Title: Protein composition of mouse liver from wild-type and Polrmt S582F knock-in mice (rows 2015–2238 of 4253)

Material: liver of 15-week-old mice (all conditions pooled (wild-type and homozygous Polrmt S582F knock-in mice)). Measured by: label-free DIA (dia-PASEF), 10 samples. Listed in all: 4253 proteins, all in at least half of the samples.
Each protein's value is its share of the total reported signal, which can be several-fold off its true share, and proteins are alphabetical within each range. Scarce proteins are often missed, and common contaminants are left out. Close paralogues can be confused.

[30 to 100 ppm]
Iron-sulfur clusters transporter ABCB7, mitochondrial (Abcb7); ATP-binding cassette sub-family C member 6 (Abcc6); Abl interactor 1 (Abi1); BRISC complex subunit Abraxas 2 (Abraxas2); Apoptotic chromatin condensation inducer in the nucleus (Acin1); 2-amino-3-carboxymuconate-6-semialdehyde decarboxylase (Acmsd); Adenylosuccinate synthetase isozyme 1 (Adss1); Adenylosuccinate synthetase isozyme 2 (Adss2); Mitochondrial inner membrane m-AAA protease component AFG3L2 (Afg3l2); Afamin (Afm); A-kinase anchor protein 1, mitochondrial (Akap1); CD166 antigen (Alcam); AP-1 complex subunit mu-1 (Ap1m1); DCC-interacting protein 13-alpha (Appl1); Rho GTPase-activating protein 17 (Arhgap17); Asialoglycoprotein receptor 2 (Asgr2); Atlastin-3 (Atl3); V-type proton ATPase subunit G 1 (Atp6v1g1); Ataxin-2 (Atxn2).
Zinc-alpha-2-glycoprotein (Azgp1); BAR/IMD domain-containing adapter protein 2 (Baiap2); Bcl-2-like protein 13 (Bcl2l13); Myc box-dependent-interacting protein 1 (Bin1); Complement component 1 Q subcomponent-binding protein, mitochondrial (C1qbp); Caspase-6 (Casp6); Caveolae-associated protein 1 (Cavin1); Cell division cycle and apoptosis regulator protein 1 (Ccar1); Serine/threonine-protein kinase MRCK beta (Cdc42bpb); CDK5 regulatory subunit-associated protein 3 (Cdk5rap3); Complement factor D (Cfd); Rab proteins geranylgeranyltransferase component A 1 (Chm); Calcineurin B homologous protein 1 (Chp1); Clathrin interactor 1 (Clint1); Mitochondrial disaggregase (Clpb); Protein canopy homolog 4 (Cnpy4); COMM domain-containing protein 6 (Commd6); COP9 signalosome complex subunit 7a (Cops7a); 2-methoxy-6-polyprenyl-1,4-benzoquinol methylase, mitochondrial (Coq5).
Cleavage and polyadenylation specificity factor subunit 7 (Cpsf7); Protein disulfide isomerase Creld1 (Creld1); Cleavage stimulation factor subunit 2 (Cstf2); CWF19-like protein 1 (Cwf19l1); Cytochrome P450 2D11 (Cyp2d11); Dynactin subunit 1 (Dctn1); DCN1-like protein 1 (Dcun1d1); Probable ATP-dependent RNA helicase DDX46 (Ddx46); Derlin-2 (Derl2); Type I iodothyronine deiodinase (Dio1); DIS3-like exonuclease 2 (Dis3l2); H/ACA ribonucleoprotein complex subunit DKC1 (Dkc1); DnaJ homolog subfamily C member 7 (Dnajc7); DnaJ homolog subfamily C member 8 (Dnajc8); Developmentally-regulated GTP-binding protein 2 (Drg2); Nondiscriminating glutamyl-tRNA synthetase EARS2, mitochondrial (Ears2); Evolutionarily conserved signaling intermediate in Toll pathway, mitochondrial (Ecsit); Selenocysteine-specific elongation factor (Eefsec); EF-hand domain-containing protein D2 (Efhd2).
Eukaryotic translation initiation factor 1 (Eif1); Eukaryotic translation initiation factor 2 subunit 3, Y-linked (Eif2s3y); Eukaryotic translation initiation factor 4 gamma 2 (Eif4g2); Echinoderm microtubule-associated protein-like 2 (Eml2); Echinoderm microtubule-associated protein-like 4 (Eml4); Endoplasmic reticulum-Golgi intermediate compartment protein 1 (Ergic1); ERO1-like protein alpha (Ero1a); Electron transfer flavoprotein beta subunit lysine methyltransferase (Etfbkmt); Ethanolamine kinase 2 (Etnk2); Ezrin (Ezr); IgG receptor FcRn large subunit p51 (Fcgrt); Peptidyl-prolyl cis-trans isomerase FKBP11 (Fkbp11); FAD synthase (Flad1); FYVE and coiled-coil domain-containing protein 1 (Fyco1); N-acetylgalactosamine kinase (Galk2); GTP cyclohydrolase 1 (Gch1); GRB10-interacting GYF protein 2 (Gigyf2); GTPase IMAP family member 4 (Gimap4); Guanine nucleotide-binding protein G(s) subunit alpha isoforms XLas (Gnas).
Glucosamine-6-phosphate deaminase 1 (Gnpda1); Glycerol-3-phosphate acyltransferase 1, mitochondrial (Gpam); Glutathione S-transferase Mu 4 (Gstm4); Beta-hexosaminidase subunit alpha (Hexa); Porphobilinogen deaminase (Hmbs); High mobility group protein B2 (Hmgb2); Heterogeneous nuclear ribonucleoprotein D-like (Hnrnpdl); GTPase HRas (Hras); Protein HTATIP2 (Htatip2); E3 ubiquitin-protein ligase HUWE1 (Huwe1); Intercellular adhesion molecule 1 (Icam1); Ras GTPase-activating-like protein IQGAP1 (Iqgap1); Immunity-related GTPase family M protein 1 (Irgm1); BTB/POZ domain-containing protein KCTD12 (Kctd12); Kinesin-like protein KIF1C (Kif1c); Importin subunit alpha-5 (Kpna1); Low-density lipoprotein receptor (Ldlr); Acyl-CoA:lysophosphatidylglycerol acyltransferase 1 (Lpgat1); U6 snRNA-associated Sm-like protein LSm1 (Lsm1).
Lanosterol synthase (Lss); Tyrosine-protein kinase Lyn (Lyn); Acyl-protein thioesterase 2 (Lypla2); Microtubule-actin cross-linking factor 1, isoforms 1/2/3/4 (Macf1); Alpha-mannosidase 2C1 (Man2c1); Mannan-binding lectin serine protease 1 (Masp1); Malonyl-CoA-acyl carrier protein transacylase, mitochondrial (Mcat); Mapk-regulated corepressor-interacting protein 1 (Mcrip1); Monoglyceride lipase (Mgll); MICOS complex subunit MIC13 (Micos13); Molybdenum cofactor sulfurase (Mocos); Mannose-6-phosphate isomerase (Mpi); 55 kDa erythrocyte membrane protein (Mpp1); Large ribosomal subunit protein bL28m (Mrpl28); Large ribosomal subunit protein mL43 (Mrpl43); Small ribosomal subunit protein mS23 (Mrps23); Small ribosomal subunit protein uS3m (Mrps24); Small ribosomal subunit protein uS5m (Mrps5); Metaxin-2 (Mtx2).
Unconventional myosin-VI (Myo6); N-alpha-acetyltransferase 10 (Naa10); N-alpha-acetyltransferase 50 (Naa50); N-acetyl-D-glucosamine kinase (Nagk); Protein arginine methyltransferase NDUFAF7, mitochondrial (Ndufaf7); NADH dehydrogenase [ubiquinone] 1 beta subcomplex subunit 6 (Ndufb6); 28S rRNA (cytosine-C(5))-methyltransferase (Nop2); Nucleolar protein 56 (Nop56); Puromycin-sensitive aminopeptidase (Npepps); Uridine diphosphate glucose pyrophosphatase NUDT14 (Nudt14); Deubiquitinase OTUD6B (Otud6b); Oxidoreductase NAD-binding domain-containing protein 1 (Oxnad1); Platelet-activating factor acetylhydrolase IB subunit alpha1 (Pafah1b3); Palmdelphin (Palmd); Mitochondrial import inner membrane translocase subunit TIM16 (Pam16); Protein-L-isoaspartate(D-aspartate) O-methyltransferase (Pcmt1); Programmed cell death protein 10 (Pdcd10); Peroxisomal ATPase PEX1 (Pex1); Phosphorylase b kinase gamma catalytic chain, liver/testis isoform (Phkg2).
Peptidyl-prolyl cis-trans isomerase NIMA-interacting 4 (Pin4); Serine/threonine-protein kinase N2 (Pkn2); Plakophilin-2 (Pkp2); Perilipin-2 (Plin2); Peptidyl-prolyl cis-trans isomerase H (Ppih); cAMP-dependent protein kinase catalytic subunit alpha (Prkaca); Prolyl-tRNA synthetase associated domain-containing protein 1 (Prorsd1); Exopolyphosphatase PRUNE1 (Prune1); Prostamide/prostaglandin F synthase (Prxl2b); 26S proteasome non-ATPase regulatory subunit 10 (Psmd10); Proteasome activator complex subunit 3 (Psme3); Transcriptional regulator protein Pur-beta (Purb); KH domain-containing RNA-binding protein QKI (Qki); Ras-related protein Rab-33B (Rab33b); Ras-related protein Rab-5B (Rab5b); Rab GTPase-binding effector protein 1 (Rabep1); Double-strand-break repair protein rad21 homolog (Rad21); E3 SUMO-protein ligase RanBP2 (Ranbp2); Histone-binding protein RBBP4 (Rbbp4).
Pre-mRNA-splicing factor RBM22 (Rbm22); RNA-binding protein 3 (Rbm3); Retinol dehydrogenase 16 (Rdh16); E3 ubiquitin-protein ligase RNF114 (Rnf114); Protein S100-A9 (S100a9); Histone deacetylase complex subunit SAP18 (Sap18); Protein SCO2 homolog, mitochondrial (Sco2); Retinoid-inducible serine carboxypeptidase (Scpep1); SEC23-interacting protein (Sec23ip); Translocation protein SEC63 homolog (Sec63); O-phosphoseryl-tRNA(Sec) selenium transferase (Sepsecs); Protein Z-dependent protease inhibitor (Serpina10); Alpha-2-antiplasmin (Serpinf2); Plasma protease C1 inhibitor (Serping1); Splicing factor 3A subunit 1 (Sf3a1); Sideroflexin-5 (Sfxn5); SH3 domain-binding glutamic acid-rich-like protein 2 (Sh3bgrl2); NAD-dependent protein deacetylase sirtuin-2 (Sirt2); Superkiller complex protein 8 (Skic8).
Mitochondrial ornithine transporter 1 (Slc25a15); Sulfate anion transporter 1 (Slc26a1); Electrogenic sodium bicarbonate cotransporter 1 (Slc4a4); Solute carrier organic anion transporter family member 1A1 (Slco1a1); Stromal membrane-associated protein 2 (Smap2); Synaptosomal-associated protein 29 (Snap29); Synaptosomal-associated protein 47 (Snap47); U1 small nuclear ribonucleoprotein C (Snrpc); Sorting nexin-27 (Snx27); C-Jun-amino-terminal kinase-interacting protein 4 (Spag9); Sphingosine kinase 2 (Sphk2); Serrate RNA effector molecule homolog (Srrt); Serine/arginine-rich splicing factor 5 (Srsf5); FACT complex subunit SSRP1 (Ssrp1); Signal transducer and activator of transcription 5B (Stat5b); Succinyl-CoA:glutarate CoA-transferase (Sugct); Protein SGT1 homolog (Sugt1); Surfeit locus protein 4 (Surf4); Tubulin-specific chaperone C (Tbcc).
Transcription elongation regulator 1 (Tcerg1); Thimet oligopeptidase (Thop1); Thiamine-triphosphatase (Thtpa); Tight junction protein 1 (Tjp1); Tight junction protein 2 (Tjp2); Trimethyllysine dioxygenase, mitochondrial (Tmlhe); 182 kDa tankyrase-1-binding protein (Tnks1bp1); Transportin-1 (Tnpo1); Mitochondrial import receptor subunit TOM34 (Tomm34); Torsin-1A-interacting protein 1 (Tor1aip1); Torsin-1A-interacting protein 2 (Tor1aip2); E3 ubiquitin/ISG15 ligase TRIM25 (Trim25); Tubulin alpha-1A chain (Tuba1a); Ubiquitin-like protein 5 (Ubl5); E3 ubiquitin-protein ligase UBR4 (Ubr4); Ubiquitin carboxyl-terminal hydrolase isozyme L5 (Uchl5); UDP-glucuronosyltransferase 1A6 (Ugt1a6); Uridine 5'-monophosphate synthase (Umps); Uroporphyrinogen-III synthase (Uros).
Ubiquitin carboxyl-terminal hydrolase 10 (Usp10); Ubiquitin carboxyl-terminal hydrolase 4 (Usp4); Vesicle-associated membrane protein 8 (Vamp8); Vacuolar protein sorting-associated protein 26A (Vps26a); Vacuolar protein sorting-associated protein 26B (Vps26b); Vacuolar protein-sorting-associated protein 36 (Vps36); Vacuolar protein sorting-associated protein VTA1 homolog (Vta1); Actin nucleation-promoting factor WASL (Wasl); Transcriptional coactivator YAP1 (Yap1); Tyrosine-protein kinase Yes (Yes1); YTH domain-containing family protein 3 (Ythdf3); Zinc finger and BTB domain-containing protein 20 (Zbtb20); Zinc finger CCCH-type antiviral protein 1 (Zc3hav1); Zinc finger protein-like 1 (Zfpl1); Zinc finger protein ZPR1 (Zpr1).